# FRQ1 (Calcium-binding protein NCS-1), Saccharomyces cerevisiae [Q06389]

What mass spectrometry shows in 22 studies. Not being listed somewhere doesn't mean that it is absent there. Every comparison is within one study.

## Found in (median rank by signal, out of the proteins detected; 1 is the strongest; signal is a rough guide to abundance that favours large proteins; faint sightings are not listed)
cultured cells: no. 2200 of 3800 (20 studies, middle half 1900 to 2600)

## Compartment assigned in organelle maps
golgi apparatus (UniProt gives bud membrane): yeast cells

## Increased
wild-type Saccharomyces cerevisiae cells grown in SCD medium | rpn4 deletion vs wild type, both untreated | 1.6x (n=4)

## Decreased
Saccharomyces cerevisiae BY4741 cells | 2 h glycerol at 37°C vs glucose, wild type | 1.6x (n=4)